alpha-Tocotrienol

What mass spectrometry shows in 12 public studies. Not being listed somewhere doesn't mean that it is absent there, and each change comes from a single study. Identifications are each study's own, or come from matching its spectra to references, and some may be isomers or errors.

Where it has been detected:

- cecal contents (Mus musculus)	3 studies
- feces (Homo sapiens)	2 studies
- right ventricle (Rattus norvegicus)	2 studies
- edible part (Capsicum annuum)	1 study
- edible part (Daucus carota)	1 study
- blood (Homo sapiens)	1 study
- cecal contents (Mus musculus with Clostridioides difficile)	1 study
- feces (Mus musculus)	1 study
- cecum (Mus musculus with Escherichia coli)	1 study
- cecum (Mus musculus)	1 study
- stomach contents (Mus musculus)	1 study
- proximal small intestine contents (Mus musculus)	1 study
- mid small intestine contents (Mus musculus)	1 study
- distal small intestine contents (Mus musculus)	1 study
- colon contents (Mus musculus)	1 study
- edible part (Zea mays)	1 study
- feces (microbial community with Homo sapiens)	1 study

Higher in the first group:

- week 4 vs week 1 after diagnosis — stool of people with primary Clostridioides difficile infection — 1.6x (n=36)
- SC144 vs vehicle, both in monocrotaline rats — right ventricular free wall of adult male rats — 1.7x (n=10)

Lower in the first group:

- monocrotaline with vehicle vs control — right ventricular free wall of adult male rats — 1.6x (n=10)